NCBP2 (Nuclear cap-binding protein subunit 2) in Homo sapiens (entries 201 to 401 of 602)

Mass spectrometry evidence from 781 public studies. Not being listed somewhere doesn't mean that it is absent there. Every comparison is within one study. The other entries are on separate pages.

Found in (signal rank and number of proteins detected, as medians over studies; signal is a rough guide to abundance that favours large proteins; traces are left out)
* HMEC-1 cells; no. 1700 of 3300 (1 study)
* ChiPS4 cells; no. 1900 of 3900 (1 study)
* hTERT RPE-1 cells; no. 2400 of 6100 (2 studies, 2300 to 2500)
* exocrine pancreas; no. 2300 of 5800 (2 studies, 2100 to 2500)
* HEK293T cells; no. 2300 of 5800 (33 studies, middle half 1900 to 2900)
* T24 cells; no. 2700 of 7700 (2 studies, 2500 to 2900)
* peripheral blood mononuclear cells; no. 2400 of 5900 (3 studies, 1700 to 2700)
* pancreatic cancer cells; no. 2400 of 6300 (3 studies, 1100 to 4200)
* liver endothelial cells; no. 2800 of 8400 (1 study)
* RPMI-8226 cells; no. 2400 of 6200 (2 studies, 2300 to 2500)
* cancer cell lines; no. 2600 of 6900 (2 studies, 1900 to 3300)
* embryoid bodies; no. 2600 of 7200 (1 study)
* metastatic tumor; no. 1400 of 2100 (1 study)
* U-937 cells; no. 2400 of 5800 (5 studies, 840 to 3600)
* HT-1080 cells; no. 2200 of 5000 (5 studies, 1700 to 2900)
* mesenchymal stem cells; no. 2600 of 6900 (2 studies, 2000 to 3100)
* A375 cells; no. 2400 of 6100 (11 studies, middle half 2000 to 3200)
* aortic smooth muscle cells; no. 2200 of 5300 (1 study)
* EA.hy926 cells; no. 2700 of 7900 (2 studies, 2700 to 2800)
* HEK293 Flp-In cells; no. 2800 of 8400 (1 study)
* GSC456 glioblastoma stem cells; no. 2600 of 7000 (1 study)
* CD34+ hematopoietic stem/progenitor cells; no. 2600 of 7000 (1 study)
* BT-474 cells; no. 2400 of 5800 (4 studies, 1000 to 2900)
* CaOV3 cells; no. 2200 of 5000 (1 study)
* HEK293A cells; no. 2100 of 4400 (1 study)
* umbilical vein endothelial cells; no. 2400 of 5900 (3 studies, 2200 to 4100)
* DU145 cells; no. 2500 of 6200 (2 studies, 1600 to 3300)
* MCF7 and T47D cells; no. 2700 of 7400 (1 study)
* jejunal enterocytes; no. 2500 of 6200 (1 study)
* NCI-H660 cells; no. 3000 of 9500 (1 study)
* testis; no. 2400 of 5700 (1 study)
* MDA-MB-231 cells; no. 2200 of 5100 (27 studies, middle half 2000 to 2700)
* cardiac endothelial cells; no. 2900 of 8400 (1 study)
* Ewing sarcoma cells; no. 2700 of 7300 (1 study)
* MDA-MB-231-LM2 cells; no. 2400 of 5600 (1 study)
* LGG275 astrocytoma cells; no. 2300 of 5300 (1 study)
* luminal progenitor cells; no. 2400 of 5800 (1 study)
* colon goblet cells; no. 2600 of 6800 (1 study)
* cerebral organoids; no. 2500 of 6100 (5 studies, 1000 to 3500)
* MEG-01 cells; no. 2700 of 7300 (2 studies, 2200 to 3200)
* JeKo-1 cells; no. 2400 of 5500 (1 study)
* OMM2.3 cells; no. 1800 of 3300 (1 study)
* brain organoids (Homo sapiens with Oropouche virus); no. 2300 of 5200 (1 study)
* intrahepatic cholangiocarcinoma cell lines; no. 1700 of 2700 (1 study)
* Ishikawa cells; no. 2400 of 5400 (2 studies, 2000 to 2700)
* SUM159PT cells; no. 2400 of 5600 (5 studies, 980 to 3000)
* metastatic pancreatic ductal adenocarcinoma tumor; no. 2700 of 7000 (1 study)
* iPSC-derived neuronal cells; no. 2800 of 7600 (1 study)
* Caco-2 cells (Homo sapiens with Severe acute respiratory syndrome coronavirus 2); no. 2300 of 5200 (3 studies, 1800 to 2700)
* A549 cells (Homo sapiens with Simian adenovirus Y25 with Severe acute respiratory syndrome coronavirus 2); no. 2600 of 6400 (1 study)
* HCT116 cells; no. 2500 of 6000 (23 studies, middle half 2200 to 3100)
* SK-N-BE(2) cells; no. 2700 of 6600 (2 studies, 2500 to 2800)
* brain microvascular endothelial cells; no. 2300 of 4900 (5 studies, 1700 to 2700)
* iPSC-derived astrocytes (Homo sapiens with JC polyomavirus); no. 2900 of 7600 (1 study)
* A549 cells; no. 2800 of 7100 (20 studies, middle half 2400 to 3100)
* mature monocyte-derived dendritic cells; no. 2000 of 3800 (1 study)
* coronary artery endothelial cells; no. 2300 of 4800 (2 studies, 2200 to 2400)
* iPSC-derived astrocytes; no. 2800 of 6900 (3 studies, 2300 to 4500)
* THP-1 macrophages; no. 2500 of 5500 (6 studies, 1600 to 4400)
* cholangiocytes; no. 2900 of 7500 (1 study)
* cancer-associated fibroblasts; no. 2700 of 6700 (2 studies, 2700 to 2800)
* 22Rv1 cells; no. 2700 of 6300 (4 studies, 1600 to 3400)
* AML cells; no. 2600 of 6000 (3 studies, 2500 to 2700)
* mature monocyte-derived dendritic cells (Homo sapiens with human herpesvirus 1); no. 2100 of 3800 (1 study)
* articular chondrocytes; no. 2900 of 7200 (1 study)
* Panc-1 cells; no. 2800 of 6600 (5 studies, 1900 to 3600)
* peripheral blood leukocytes; no. 2200 of 4100 (1 study)
* fibroblasts (Homo sapiens with Murine respirovirus); no. 2900 of 7300 (1 study)
* lung tumor; no. 2800 of 6800 (2 studies, 2600 to 3100)
* SK-MEL-28 cells; no. 3600 of 11000 (1 study)
* glioma stem cells; no. 3200 of 8500 (2 studies, 1600 to 4700)
* colon cancer cells; no. 2700 of 6100 (1 study)
* hepatic progenitor cells; no. 2000 of 3400 (1 study)
* monocyte-derived mature dendritic cells; no. 2200 of 3900 (1 study)
* memory T cells; no. 2600 of 5500 (1 study)
* lung; no. 3200 of 8800 (3 studies, 2400 to 3500)
* AGS cells; no. 2500 of 5300 (3 studies, 2300 to 2800)
* mature monocyte-derived dendritic cells (Homo sapiens with human herpesvirus 2); no. 2200 of 3800 (1 study)
* HUVEC; no. 2800 of 6500 (5 studies, 2300 to 3600)
* THP-1 cells (Homo sapiens with Semliki Forest virus); no. 2500 of 4900 (1 study)
* NCH82 cells; no. 1800 of 2600 (1 study)
* U2OS cells; no. 3000 of 7400 (9 studies, middle half 2800 to 3200)
* iPSC-derived macrophages; no. 3000 of 7200 (2 studies, 2800 to 3200)
* A549 cells (Homo sapiens with Human adenovirus C serotype 5); no. 2600 of 5600 (1 study)
* ALL-SIL cells; no. 2000 of 3300 (1 study)
* pancreatic duct-like organoids; no. 2500 of 5200 (2 studies, 2100 to 2900)
* Hs 578T cells; no. 2600 of 5600 (2 studies, 1700 to 3600)
* tumor; no. 2800 of 6200 (1 study)
* GAMG cells; no. 2900 of 7000 (2 studies, 2600 to 3300)
* pericytes; no. 2800 of 6500 (1 study)
* bone marrow plasma cells; no. 2200 of 3900 (1 study)
* IMR-32 cells; no. 2000 of 3200 (1 study)
* OMM2.5 cells; no. 2100 of 3400 (1 study)
* epidermis; no. 1800 of 2600 (1 study)
* MOLT-16 cells; no. 2100 of 3400 (1 study)
* naive T cells; no. 2600 of 5400 (1 study)
* monocyte-derived mature dendritic cells (Homo sapiens with Human alphaherpesvirus 1); no. 2200 of 3900 (1 study)
* skin fibroblasts; no. 2900 of 6700 (2 studies, 2000 to 3900)
* blood outgrowth endothelial cells; no. 3300 of 8300 (1 study)
* PC-3 cells; no. 2900 of 6600 (8 studies, middle half 2400 to 3500)
* monocyte-derived mature dendritic cells (Homo sapiens with Human alphaherpesvirus 2); no. 2200 of 3900 (1 study)
* keratinocytes; no. 2300 of 4200 (5 studies, 2300 to 3200)
* VCaP cells; no. 2900 of 6300 (2 studies, 2600 to 3100)
* pericytes (Homo sapiens with Human immunodeficiency virus 1 with Severe acute respiratory syndrome coronavirus 2); no. 2900 of 6500 (1 study)
* MDA-MB-415 cells; no. 2300 of 4000 (1 study)
* cultured cancer cells; no. 3300 of 8300 (1 study)
* CCRF-CEM cells; no. 2200 of 3600 (1 study)
* activated CD4+ T cells; no. 2100 of 3400 (1 study)
* LM2 cells; no. 3100 of 7400 (1 study)
* A-498 cells; no. 3100 of 7400 (1 study)
* H4 neuroglioma cells; no. 2100 of 3500 (1 study)
* cardiac organoids; no. 2600 of 5200 (2 studies, 2300 to 3000)
* gastric cancer cell lines; no. 3200 of 7500 (1 study)
* HBEC3-KT cells; no. 2500 of 4600 (1 study)
* HFFF-TERT fibroblasts (Homo sapiens with Human betaherpesvirus 5); no. 3100 of 7000 (2 studies, 2300 to 3900)
* SW480 and SW620 cells; no. 2200 of 3700 (1 study)
* SK-MEL-239 cells; no. 2500 of 4700 (1 study)
* breast; no. 2800 of 5900 (1 study)
* SK-N-BE(2) cells (Homo sapiens with Human alphaherpesvirus 3); no. 2800 of 5600 (1 study)
* hepatocyte-like cells; no. 2100 of 3300 (1 study)
* 1321N1 cells; no. 3900 of 11000 (1 study)
* glioblastoma cells; no. 3000 of 6400 (5 studies, 2000 to 3800)
* pancreas; no. 2700 of 5400 (2 studies, 2700 to 2800)
* A673 cells; no. 2900 of 5900 (2 studies, 2300 to 3400)
* WaGa cells (Homo sapiens with Merkel cell polyomavirus); no. 2400 of 4200 (1 study)
* nasal mucosa; no. 2400 of 4000 (1 study)
* KBM-7 cells; no. 3300 of 7500 (1 study)
* kidney tubular epithelial cells; no. 3600 of 9200 (1 study)
* induced regulatory T cells; no. 2200 of 3500 (1 study)
* mesangial cells; no. 3100 of 6800 (1 study)
* kidney; no. 3000 of 6400 (1 study)
* pericytes (Homo sapiens with Severe acute respiratory syndrome coronavirus 2); no. 3000 of 6500 (1 study)
* KARPAS-45 cells; no. 2200 of 3400 (1 study)
* HGEK-16 gingival keratinocytes (Homo sapiens with Aggregatibacter aphrophilus with Aggregatibacter actinomycetemcomitans); no. 2200 of 3300 (1 study)
* MO3.13 cells; no. 2100 of 3100 (1 study)
* Burkitt lymphoma tumor; no. 2600 of 4900 (1 study)
* HFFF2 cells (Homo sapiens with Human betaherpesvirus 5); no. 3200 of 6800 (1 study)
* prostate cancer organoids; no. 3200 of 7100 (1 study)
* HGEK-16 gingival keratinocytes (Homo sapiens with Aggregatibacter actinomycetemcomitans); no. 2200 of 3300 (1 study)
* OCI-AML3 cells; no. 2700 of 5100 (2 studies, 2000 to 3500)
* U-87 MG cells; no. 3300 of 7400 (1 study)
* choroid plexus organoids; no. 3100 of 6300 (1 study)
* HCC1937 cells; no. 2500 of 4100 (1 study)
* ARPE-19 cells; no. 3200 of 6600 (2 studies, 2800 to 3600)
* SKOV3-IP1 cells; no. 3100 of 6300 (1 study)
* microglia; no. 3300 of 7200 (1 study)
* ovarian clear cell carcinoma cells; no. 3100 of 6100 (1 study)
* MDA-MB-468 cells; no. 3200 of 6700 (3 studies, 3200 to 5400)
* 1BR3-hTERT cells; no. 3400 of 7400 (1 study)
* BT-20 cells; no. 3100 of 6000 (2 studies, 2000 to 4100)
* P12-ICHIKAWA cells; no. 2300 of 3300 (1 study)
* LS1034 cells; no. 3500 of 7900 (1 study)
* myotubes; no. 2700 of 4800 (1 study)
* LS180 cells; no. 4100 of 11000 (1 study)
* hESC-derived organoids; no. 3400 of 7200 (1 study)
* pancreatic tumor; no. 3600 of 8200 (2 studies, 2900 to 4300)
* fibroblasts (Homo sapiens with human cytomegalovirus); no. 3200 of 6600 (1 study)
* Mono-Mac-6 cells; no. 3100 of 6000 (1 study)
* C-28/I2 cells; no. 2500 of 3800 (1 study)
* iPSC-derived cardiomyocytes; no. 3200 of 6400 (4 studies, 1900 to 3800)
* peripheral blood AML blasts; no. 3000 of 5500 (1 study)
* HGEK-16 gingival keratinocytes (Homo sapiens with Aggregatibacter aphrophilus); no. 2300 of 3300 (1 study)
* HEL92.1.7 cells; no. 3100 of 5800 (1 study)
* OKF6/TERT1 cells; no. 2600 of 4100 (1 study)
* iPSC-derived endothelial cells; no. 3300 of 6700 (1 study)
* PeTa cells; no. 2500 of 3700 (1 study)
* CD8+ CAR-T cells; no. 3200 of 6400 (1 study)
* iPSC-derived neural cells; no. 3700 of 8300 (1 study)
* NB4 cells; no. 2900 of 4900 (2 studies, 2200 to 3500)
* MM6 cells; no. 3200 of 5900 (1 study)
* SIG-M5 cells; no. 3100 of 5800 (1 study)
* midbrain organoids; no. 3300 of 6300 (1 study)
* K029A cells; no. 3300 of 6600 (1 study)
* UT-7 cells; no. 3200 of 5900 (1 study)
* intestinal organoid monolayers (Homo sapiens with microbial community); no. 3300 of 6300 (1 study)
* SiHa cells (Homo sapiens with Human papillomavirus type 16); no. 2600 of 3900 (1 study)
* iPSC-derived cardiac cells; no. 3400 of 6800 (1 study)
* SaOS-2 cells; no. 3500 of 7000 (1 study)
* induced hepatocytes; no. 3200 of 5900 (1 study)
* UM-UC-3 cells; no. 3000 of 5200 (1 study)
* HFFF-TERT fibroblasts (Homo sapiens with Vaccinia virus); no. 3500 of 6900 (2 studies, 3400 to 3500)
* MEL202 R625G-DEG cells; no. 3700 of 7900 (1 study)
* BeWo b30 cells; no. 2700 of 4000 (1 study)
* liver; no. 3100 of 5600 (3 studies, 3000 to 3900)
* OVCAR-8 cells; no. 3300 of 6000 (1 study)
* Kasumi-1 cells; no. 3000 of 5000 (2 studies, 2600 to 3400)
* OE33 cells; no. 3100 of 5500 (1 study)
* BJ-5ta cells; no. 3400 of 6400 (1 study)
* OCI-AML2 cells; no. 3300 of 6100 (1 study)
* foreskin fibroblasts; no. 3600 of 7200 (1 study)
* bladder cancer cell lines; no. 3000 of 4900 (1 study)
* PEO1 cells; no. 3400 of 6300 (1 study)
* PL-21 cells; no. 3300 of 5700 (1 study)
* valve interstitial cells; no. 3700 of 7600 (1 study)
* gingival fibroblasts (Homo sapiens with Human alphaherpesvirus 1); no. 3100 of 5200 (1 study)
* PLB-985 cells; no. 3300 of 5900 (1 study)
* HPAC cells; no. 3400 of 6100 (1 study)
* KYSE-270 cells; no. 3900 of 8300 (1 study)
* HL-60 cells; no. 3300 of 5700 (1 study)
* KG-1 cells; no. 3400 of 6000 (1 study)
* cervical squamous cell carcinoma cells; no. 3500 of 6300 (1 study)